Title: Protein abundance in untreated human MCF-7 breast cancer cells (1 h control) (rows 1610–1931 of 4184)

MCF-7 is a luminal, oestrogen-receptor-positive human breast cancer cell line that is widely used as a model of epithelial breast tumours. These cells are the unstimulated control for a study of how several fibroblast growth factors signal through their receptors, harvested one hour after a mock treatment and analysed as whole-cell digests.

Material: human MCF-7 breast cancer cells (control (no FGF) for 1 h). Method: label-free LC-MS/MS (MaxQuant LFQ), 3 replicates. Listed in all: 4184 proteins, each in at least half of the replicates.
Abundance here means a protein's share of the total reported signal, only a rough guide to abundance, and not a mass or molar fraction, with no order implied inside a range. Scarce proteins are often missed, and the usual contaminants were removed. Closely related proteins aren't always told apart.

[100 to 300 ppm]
Abl interactor 1 (ABI1) [Q8IZP0]; COP9 signalosome complex subunit 2 (COPS2) [P61201]; COP9 signalosome complex subunit 8 (COPS8) [Q99627]; Epoxide hydrolase 1 (EPHX1) [P07099]; Inosine triphosphate pyrophosphatase (ITPA) [Q9BY32]; Nuclear receptor corepressor 1 (NCOR1) [O75376]; Astrocytic phosphoprotein PEA-15 (PEA15) [Q15121]; Amidophosphoribosyltransferase (PPAT) [Q06203]; SEC23-interacting protein (SEC23IP) [Q9Y6Y8]; Suppressor of IKBKE 1 (SIKE1) [Q9BRV8]; Transmembrane emp24 domain-containing protein 3 (TMED3) [Q9Y3Q3]; WD repeat-containing protein 18 (WDR18) [Q9BV38].

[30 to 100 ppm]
Acetyl-CoA carboxylase 1 (ACACA) [Q13085]; Very long-chain specific acyl-CoA dehydrogenase, mitochondrial (ACADVL) [P49748]; Cytosolic acyl coenzyme A thioester hydrolase (ACOT7) [O00154]; Malonate--CoA ligase ACSF3, mitochondrial (ACSF3) [Q4G176]; Aminoacylase-1 (ACY1) [Q03154]; Proteasomal ubiquitin receptor ADRM1 (ADRM1) [Q16186]; Adenylosuccinate lyase (ADSL) [P30566]; Adenylosuccinate synthetase isozyme 2 (ADSS2) [P30520]; S-adenosylhomocysteine hydrolase-like protein 1 (AHCYL1) [O43865]; GTP:AMP phosphotransferase AK3, mitochondrial (AK3) [Q9UIJ7]; Adenylate kinase 4, mitochondrial (AK4) [P27144]; Aldo-keto reductase family 1 member A1 (AKR1A1) [P14550]; CD166 antigen (ALCAM) [Q13740]; UDP-N-acetylglucosamine transferase subunit ALG13 (ALG13) [Q9NP73]; AP-2 complex subunit mu (AP2M1) [Q96CW1]; AP-3 complex subunit beta-1 (AP3B1) [O00203]; AP-3 complex subunit mu-1 (AP3M1) [Q9Y2T2]; Rho guanine nucleotide exchange factor 16 (ARHGEF16) [Q5VV41]; Armadillo repeat-containing protein 10 (ARMC10) [Q8N2F6]; ATPase family AAA domain-containing protein 3A (ATAD3A) [Q9NVI7]; Ubiquitin-like-conjugating enzyme ATG3 (ATG3) [Q9NT62]; Plasma membrane calcium-transporting ATPase 1 (ATP2B1) [P20020]; V-type proton ATPase subunit F (ATP6V1F) [Q16864]; V-type proton ATPase subunit G 1 (ATP6V1G1) [O75348].
BET1 homolog (BET1) [O15155]; Ribosome biogenesis protein BRX1 homolog (BRIX1) [Q8TDN6]; Carbonic anhydrase 12 (CA12) [O43570]; Caspase-6 (CASP6) [P55212]; Coiled-coil domain-containing protein 12 (CCDC12) [Q8WUD4]; CD276 antigen (CD276) [Q5ZPR3]; Charged multivesicular body protein 3 (CHMP3) [Q9Y3E7]; Charged multivesicular body protein 5 (CHMP5) [Q9NZZ3]; Cysteine and histidine-rich domain-containing protein 1 (CHORDC1) [Q9UHD1]; CDGSH iron-sulfur domain-containing protein 2 (CISD2) [Q8N5K1]; Cytoskeleton-associated protein 5 (CKAP5) [Q14008]; Cyclin-dependent kinases regulatory subunit 2 (CKS2) [P33552]; ATP-dependent clpX-like chaperone, mitochondrial (CLPX) [O76031]; Clusterin (CLU) [P10909]; Cytochrome c oxidase assembly factor 4 homolog, mitochondrial (COA4) [Q9NYJ1]; COMM domain-containing protein 3 (COMMD3) [Q9UBI1]; COP9 signalosome complex subunit 5 (COPS5) [Q92905]; COP9 signalosome complex subunit 7a (COPS7A) [Q9UBW8]; Coactosin-like protein (COTL1) [Q14019]; Cytochrome c oxidase assembly protein COX11, mitochondrial (COX11) [Q9Y6N1]; Cytochrome c oxidase subunit 7A2-like, mitochondrial (COX7A2L) [O14548]; Cyclic AMP-responsive element-binding protein 1 (CREB1) [P16220]; Adapter molecule crk (CRK) [P46108]; Quinone oxidoreductase (CRYZ) [Q08257].
Beta-catenin-like protein 1 (CTNNBL1) [Q8WYA6]; CTP synthase 2 (CTPS2) [Q9NRF8]; Cullin-1 (CUL1) [Q13616]; Cullin-2 (CUL2) [Q13617]; Cullin-4A (CUL4A) [Q13619]; Cullin-4B (CUL4B) [Q13620]; NADH-cytochrome b5 reductase 1 (CYB5R1) [Q9UHQ9]; CYFIP-related Rac1 interactor B (CYRIB) [Q9NUQ9]; Small ribosomal subunit protein mS29 (DAP3) [P51398]; Probable ATP-dependent RNA helicase DDX10 (DDX10) [Q13206]; Probable ATP-dependent RNA helicase DDX20 (DDX20) [Q9UHI6]; Disks large homolog 1 (DLG1) [Q12959]; DnaJ homolog subfamily C member 11 (DNAJC11) [Q9NVH1]; Mitochondrial import inner membrane translocase subunit TIM14 (DNAJC19) [Q96DA6]; DnaJ homolog subfamily C member 2 (DNAJC2) [Q99543]; DnaJ homolog subfamily C member 3 (DNAJC3) [Q13217]; Dynamin-1-like protein (DNM1L) [O00429]; DNA (cytosine-5)-methyltransferase 1 (DNMT1) [P26358]; Protein dpy-30 homolog (DPY30) [Q9C005]; D-aminoacyl-tRNA deacylase 1 (DTD1) [Q8TEA8]; Enoyl-CoA delta isomerase 2 (ECI2) [O75521]; Proteasome adapter and scaffold protein ECM29 (ECPAS) [Q5VYK3]; Early endosome antigen 1 (EEA1) [Q15075]; EH domain-containing protein 1 (EHD1) [Q9H4M9].
ER membrane protein complex subunit 1 (EMC1) [Q8N766]; ER membrane protein complex subunit 2 (EMC2) [Q15006]; Band 4.1-like protein 5 (EPB41L5) [Q9HCM4]; Receptor tyrosine-protein kinase erbB-3 (ERBB3) [P21860]; Endoplasmic reticulum-Golgi intermediate compartment protein 3 (ERGIC3) [Q9Y282]; Epithelial splicing regulatory protein 1 (ESRP1) [Q6NXG1]; Exosome complex component RRP43 (EXOSC8) [Q96B26]; Exosome complex component RRP45 (EXOSC9) [Q06265]; Protein FAM50A (FAM50A) [Q14320]; Ketosamine-3-kinase (FN3KRP) [Q9HA64]; RNA-binding protein FXR2 (FXR2) [P51116]; Gamma-aminobutyric acid receptor-associated protein-like 2 (GABARAPL2) [P60520]; Galactokinase (GALK1) [P51570]; Transcriptional repressor p66-beta (GATAD2B) [Q8WXI9]; Grancalcin (GCA) [P28676]; Glutaryl-CoA dehydrogenase, mitochondrial (GCDH) [Q92947]; Gem-associated protein 4 (GEMIN4) [P57678]; Golgi to ER traffic protein 4 homolog (GET4) [Q7L5D6]; GRB10-interacting GYF protein 2 (GIGYF2) [Q6Y7W6]; Guanine nucleotide-binding protein G(I)/G(S)/G(O) subunit gamma-10 (GNG10) [P50151]; N-acetylglucosamine-6-sulfatase (GNS) [P15586]; Golgi phosphoprotein 3-like (GOLPH3L) [Q9H4A5]; EKC/KEOPS complex subunit GON7 (GON7) [Q9BXV9]; Gephyrin (GPHN) [Q9NQX3].
COP9 signalosome complex subunit 1 (GPS1) [Q13098]; Glutathione S-transferase Mu 4 (GSTM4) [Q03013]; Very-long-chain (3R)-3-hydroxyacyl-CoA dehydratase 3 (HACD3) [Q9P035]; Histidine--tRNA ligase, mitochondrial (HARS2) [P49590]; Haloacid dehalogenase-like hydrolase domain-containing protein 3 (HDHD3) [Q9BSH5]; Probable E3 ubiquitin-protein ligase HECTD4 (HECTD4) [Q9Y4D8]; Hepatocyte growth factor-regulated tyrosine kinase substrate (HGS) [O14964]; 3-hydroxyisobutyryl-CoA hydrolase, mitochondrial (HIBCH) [Q6NVY1]; Protein HID1 (HID1) [Q8IV36]; Heme oxygenase 2 (HMOX2) [P30519]; 4-hydroxyphenylpyruvate dioxygenase-like protein (HPDL) [Q96IR7]; Heat shock 70 kDa protein 14 (HSPA14) [Q0VDF9]; Heat shock 70 kDa protein 4L (HSPA4L) [O95757]; Protein HTATIP2 (HTATIP2) [Q9BUP3]; Isocitrate dehydrogenase [NAD] subunit gamma, mitochondrial (IDH3G) [P51553]; 2-hydroxyacyl-CoA lyase 2 (ILVBL) [A1L0T0]; Importin-9 (IPO9) [Q96P70]; Iron-sulfur cluster assembly enzyme ISCU (ISCU) [Q9H1K1]; Integrin beta-1 (ITGB1) [P05556]; Isovaleryl-CoA dehydrogenase, mitochondrial (IVD) [P26440]; Lysine-specific histone demethylase 1A (KDM1A) [O60341]; Alpha-ketoglutarate dehydrogenase component 4 (KGD4) [P82909]; Kinesin light chain 2 (KLC2) [Q9H0B6]; Histone-lysine N-methyltransferase 2A (KMT2A) [Q03164].
Importin subunit alpha-1 (KPNA2) [P52292]; LINE-1 retrotransposable element ORF1 protein (L1RE1) [Q9UN81]; L-2-hydroxyglutarate dehydrogenase, mitochondrial (L2HGDH) [Q9H9P8]; Lysosome-associated membrane glycoprotein 2 (LAMP2) [P13473]; Ragulator complex protein LAMTOR1 (LAMTOR1) [Q6IAA8]; Ragulator complex protein LAMTOR3 (LAMTOR3) [Q9UHA4]; RNA polymerase-associated protein LEO1 (LEO1) [Q8WVC0]; DNA ligase 1 (LIG1) [P18858]; LIM domain and actin-binding protein 1 (LIMA1) [Q9UHB6]; VIP36-like protein (LMAN2L) [Q9H0V9]; Alpha-2-macroglobulin receptor-associated protein (LRPAP1) [P30533]; Leucine-rich repeat-containing protein 47 (LRRC47) [Q8N1G4]; Microtubule-actin cross-linking factor 1, isoforms 1/2/3/4/5 (MACF1) [Q9UPN3]; m-AAA protease-interacting protein 1, mitochondrial (MAIP1) [Q8WWC4]; Mitogen-activated protein kinase 1 (MAPK1) [P28482]; Mitogen-activated protein kinase 14 (MAPK14) [Q16539]; NADP-dependent malic enzyme (ME1) [P48163]; Protein MEMO1 (MEMO1) [Q9Y316]; Corrinoid adenosyltransferase MMAB (MMAB) [Q96EY8]; MOB kinase activator 1A (MOB1A) [Q9H8S9]; Mannose-6-phosphate isomerase (MPI) [P34949]; Large ribosomal subunit protein uL11m (MRPL11) [Q9Y3B7]; Large ribosomal subunit protein uL23m (MRPL23) [Q16540]; Large ribosomal subunit protein uL3m (MRPL3) [P09001].
Large ribosomal subunit protein mL46 (MRPL46) [Q9H2W6]; Large ribosomal subunit protein mL53 (MRPL53) [Q96EL3]; Small ribosomal subunit protein uS2m (MRPS2) [Q9Y399]; Small ribosomal subunit protein mS23 (MRPS23) [Q9Y3D9]; Large ribosomal subunit protein mL65 (MRPS30) [Q9NP92]; Small ribosomal subunit protein bS6m (MRPS6) [P82932]; Small ribosomal subunit protein uS7m (MRPS7) [Q9Y2R9]; mRNA turnover protein 4 homolog (MRTO4) [Q9UKD2]; ATP synthase F(0) complex subunit 8 (MT-ATP8) [P03928]; Unconventional myosin-Va (MYO5A) [Q9Y4I1]; Nuclear cap-binding protein subunit 1 (NCBP1) [Q09161]; BOS complex subunit NCLN (NCLN) [Q969V3]; NADH dehydrogenase [ubiquinone] 1 alpha subcomplex subunit 6 (NDUFA6) [P56556]; NADH dehydrogenase [ubiquinone] 1 beta subcomplex subunit 7 (NDUFB7) [P17568]; NADH dehydrogenase [ubiquinone] iron-sulfur protein 4, mitochondrial (NDUFS4) [O43181]; Cysteine desulfurase (NFS1) [Q9Y697]; H/ACA ribonucleoprotein complex subunit 2 (NHP2) [Q9NX24]; NIF3-like protein 1 (NIF3L1) [Q9GZT8]; Protein NipSnap homolog 3A (NIPSNAP3A) [Q9UFN0]; NAD(P) transhydrogenase, mitochondrial (NNT) [Q13423]; BOS complex subunit NOMO2 (NOMO2/NOMO3) [Q5JPE7]; Nucleolar protein 16 (NOP16) [Q9Y3C1]; Nitric oxide synthase-interacting protein (NOSIP) [Q9Y314]; Neuroplastin (NPTN) [Q9Y639].
Nuclear receptor-binding protein (NRBP1) [Q9UHY1]; 5'-nucleotidase domain-containing protein 1 (NT5DC1) [Q5TFE4]; Bis(5'-nucleosyl)-tetraphosphatase [asymmetrical] (NUDT2) [P50583]; Nuclear pore complex protein Nup153 (NUP153) [P49790]; Nucleoporin Nup37 (NUP37) [Q8NFH4]; Ornithine aminotransferase, mitochondrial (OAT) [P04181]; UDP-N-acetylglucosamine--peptide N-acetylglucosaminyltransferase 110 kDa subunit (OGT) [O15294]; Serine/threonine-protein kinase OSR1 (OXSR1) [O95747]; Polyadenylate-binding protein 4 (PABPC4) [Q13310]; Mitochondrial import inner membrane translocase subunit TIM16 (PAM16) [Q9Y3D7]; Protein PAXX (PAXX) [Q9BUH6]; Prenylcysteine oxidase 1-like (PCYOX1L) [Q8NBM8]; Pyridoxal-dependent decarboxylase domain-containing protein 1 (PDXDC1) [Q6P996]; Pescadillo homolog (PES1) [O00541]; Membrane-associated progesterone receptor component 2 (PGRMC2) [O15173]; PHD finger-like domain-containing protein 5A (PHF5A) [Q7RTV0]; Peptidyl-prolyl cis-trans isomerase NIMA-interacting 4 (PIN4) [Q9Y237]; Phosphatidylinositol 5-phosphate 4-kinase type-2 gamma (PIP4K2C) [Q8TBX8]; Presequence protease, mitochondrial (PITRM1) [Q5JRX3]; Plakophilin-3 (PKP3) [Q9Y446]; Pleckstrin homology domain-containing family F member 1 (PLEKHF1) [Q96S99]; Pleckstrin homology domain-containing family F member 2 (PLEKHF2) [Q9H8W4]; Multifunctional procollagen lysine hydroxylase and glycosyltransferase LH3 (PLOD3) [O60568]; Podocalyxin (PODXL) [O00592].
DNA-directed RNA polymerases I, II, and III subunit RPABC1 (POLR2E) [P19388]; Peptidyl-prolyl cis-trans isomerase C (PPIC) [P45877]; Protein phosphatase 1 regulatory subunit 12A (PPP1R12A) [O14974]; Nuclear inhibitor of protein phosphatase 1 (PPP1R8) [Q12972]; Serine/threonine-protein phosphatase 2A 56 kDa regulatory subunit delta isoform (PPP2R5D) [Q14738]; Calcineurin subunit B type 1 (PPP3R1) [P63098]; Serine/threonine-protein phosphatase 4 regulatory subunit 3B (PPP4R3B) [Q5MIZ7]; Serine/threonine-protein phosphatase 6 regulatory subunit 3 (PPP6R3) [Q5H9R7]; Polyglutamine-binding protein 1 (PQBP1) [O60828]; Phosphatidylinositol 3,4,5-trisphosphate-dependent Rac exchanger 1 protein (PREX1) [Q8TCU6]; cAMP-dependent protein kinase catalytic subunit alpha (PRKACA) [P17612]; U4/U6 small nuclear ribonucleoprotein Prp4 (PRPF4) [O43172]; Ribose-phosphate pyrophosphokinase 2 (PRPS2) [P11908]; Phosphoribosyl pyrophosphate synthase-associated protein 2 (PRPSAP2) [O60256]; Protein PRR14L (PRR14L) [Q5THK1]; PC4 and SFRS1-interacting protein (PSIP1) [O75475]; 26S proteasome non-ATPase regulatory subunit 5 (PSMD5) [Q16401]; Phosphoserine phosphatase (PSPH) [P78330]; Small ribosomal subunit protein mS39 (PTCD3) [Q96EY7]; Prostaglandin E synthase 2 (PTGES2) [Q9H7Z7]; Prostaglandin F2 receptor negative regulator (PTGFRN) [Q9P2B2]; Prostaglandin reductase 2 (PTGR2) [Q8N8N7]; Focal adhesion kinase 1 (PTK2) [Q05397]; Tyrosine-protein phosphatase non-receptor type 1 (PTPN1) [P18031].
Putative peptidyl-tRNA hydrolase PTRHD1 (PTRHD1) [Q6GMV3]; Periodic tryptophan protein 2 homolog (PWP2) [Q15269]; Glycogen phosphorylase, brain form (PYGB) [P11216]; Double-strand-break repair protein rad21 homolog (RAD21) [O60216]; DNA repair protein RAD50 (RAD50) [Q92878]; Ras-related protein Rap-1A (RAP1A) [P62834]; Rap1 GTPase-GDP dissociation stimulator 1 (RAP1GDS1) [P52306]; Ribonucleoprotein PTB-binding 1 (RAVER1) [Q8IY67]; RNA-binding protein 12 (RBM12) [Q9NTZ6]; RNA-binding protein 27 (RBM27) [Q9P2N5]; REST corepressor 1 (RCOR1) [Q9UKL0]; Retinol dehydrogenase 11 (RDH11) [Q8TC12]; Receptor expression-enhancing protein 6 (REEP6) [Q96HR9]; Mitochondrial Rho GTPase 2 (RHOT2) [Q8IXI1]; E3 ubiquitin-protein ligase RING1 (RING1) [Q06587]; E3 ubiquitin-protein ligase RNF114 (RNF114) [Q9Y508]; RNA-binding protein RO60 (RO60) [P10155]; Ribulose-phosphate 3-epimerase (RPE) [Q96AT9]; Replication termination factor 2 (RTF2) [Q9BY42]; U4/U6.U5 tri-snRNP-associated protein 1 (SART1) [O43290]; Secretory carrier-associated membrane protein 2 (SCAMP2) [O15127]; Lysosome membrane protein 2 (SCARB2) [Q14108]; Sec1 family domain-containing protein 1 (SCFD1) [Q8WVM8]; Scinderin (SCIN) [Q9Y6U3].
Selenide, water dikinase 1 (SEPHS1) [P49903]; Solute carrier family 12 member 2 (SLC12A2) [P55011]; Mitochondrial adenyl nucleotide antiporter SLC25A24 (SLC25A24) [Q6NUK1]; SLC35A4 upstream open reading frame protein (SLC35A4) [L0R6Q1]; SWI/SNF-related matrix-associated actin-dependent regulator of chromatin subfamily E member 1 (SMARCE1) [Q969G3]; Structural maintenance of chromosomes protein 4 (SMC4) [Q9NTJ3]; Serine/threonine-protein kinase SMG1 (SMG1) [Q96Q15]; WD40 repeat-containing protein SMU1 (SMU1) [Q2TAY7]; SNW domain-containing protein 1 (SNW1) [Q13573]; Sorting nexin-17 (SNX17) [Q15036]; Sorting nexin-3 (SNX3) [O60493]; Sorting nexin-6 (SNX6) [Q9UNH7]; Transcription factor Sp1 (SP1) [P08047]; Kinetochore protein Spc24 (SPC24) [Q8NBT2]; Signal peptidase complex subunit 1 (SPCS1) [Q9Y6A9]; SPRY domain-containing protein 4 (SPRYD4) [Q8WW59]; Spectrin beta chain, non-erythrocytic 2 (SPTBN2) [O15020]; Serine/arginine repetitive matrix protein 1 (SRRM1) [Q8IYB3]; Serine/arginine-rich splicing factor 10 (SRSF10) [O75494]; Signal transducing adapter molecule 2 (STAM2) [O75886]; Serine/threonine-protein kinase 26 (STK26) [Q9P289]; Succinate--CoA ligase [ADP-forming] subunit beta, mitochondrial (SUCLA2) [Q9P2R7]; Synaptotagmin-like protein 2 (SYTL2) [Q9HCH5]; Threonine--tRNA ligase, mitochondrial (TARS2) [Q9BW92].
Protein TASOR (TASOR) [Q9UK61]; Tubulin-specific chaperone D (TBCD) [Q9BTW9]; Telomeric repeat-binding factor 2-interacting protein 1 (TERF2IP) [Q9NYB0]; Thrombospondin-2 (THBS2) [P35442]; Threonine synthase-like 1 (THNSL1) [Q8IYQ7]; THO complex subunit 1 (THOC1) [Q96FV9]; Fructose-2,6-bisphosphatase TIGAR (TIGAR) [Q9NQ88]; Mitochondrial import inner membrane translocase subunit TIM44 (TIMM44) [O43615]; Mitochondrial import inner membrane translocase subunit TIM50 (TIMM50) [Q3ZCQ8]; Thymidine kinase, cytosolic (TK1) [P04183]; Transmembrane 9 superfamily member 3 (TM9SF3) [Q9HD45]; Translation machinery-associated protein 16 (TMA16) [Q96EY4]; Calcium load-activated calcium channel (TMCO1) [Q9UM00]; Transmembrane protein 14C (TMEM14C) [Q9P0S9]; Transmembrane protein 70, mitochondrial (TMEM70) [Q9BUB7]; Transportin-3 (TNPO3) [Q9Y5L0]; DNA topoisomerase 2-alpha (TOP2A) [P11388]; Tumor protein p53-inducible protein 11 (TP53I11) [O14683]; Tripeptidyl-peptidase 1 (TPP1) [O14773]; Alpha-taxilin (TXLNA) [P40222]; Thioredoxin domain-containing protein 12 (TXNDC12) [O95881]; Ubiquitin-conjugating enzyme E2 C (UBE2C) [O00762]; Ubiquitin conjugation factor E4 A (UBE4A) [Q14139]; Ubiquitin-like protein 4A (UBL4A) [P11441].
UBX domain-containing protein 7 (UBXN7) [O94888]; Uridine-cytidine kinase 2 (UCK2) [Q9BZX2]; Protein unc-45 homolog A (UNC45A) [Q9H3U1]; Uracil-DNA glycosylase (UNG) [P13051]; Ubiquitin carboxyl-terminal hydrolase 8 (USP8) [P40818]; Ubiquitin carboxyl-terminal hydrolase 9X (USP9X) [Q93008]; Something about silencing protein 10 (UTP3) [Q9NQZ2]; Guanine nucleotide exchange factor VAV2 (VAV2) [P52735]; Vacuole membrane protein 1 (VMP1) [Q96GC9]; Vacuolar protein sorting-associated protein 28 homolog (VPS28) [Q9UK41]; Vacuolar protein sorting-associated protein 4A (VPS4A) [Q9UN37]; Serine/threonine-protein kinase VRK1 (VRK1) [Q99986]; Vacuolar protein sorting-associated protein VTA1 homolog (VTA1) [Q9NP79]; Ribosome biogenesis protein WDR12 (WDR12) [Q9GZL7]; WD repeat-containing protein 5 (WDR5) [P61964]; YTH domain-containing family protein 2 (YTHDF2) [Q9Y5A9]; YTH domain-containing family protein 3 (YTHDF3) [Q7Z739]; Transcriptional repressor protein YY1 (YY1) [P25490]; Zinc finger CCCH domain-containing protein 15 (ZC3H15) [Q8WU90]; CAAX prenyl protease 1 homolog (ZMPSTE24) [O75844]; Zinc finger protein 428 (ZNF428) [Q96B54]; Zinc finger protein 595 (ZNF595) [Q8IYB9].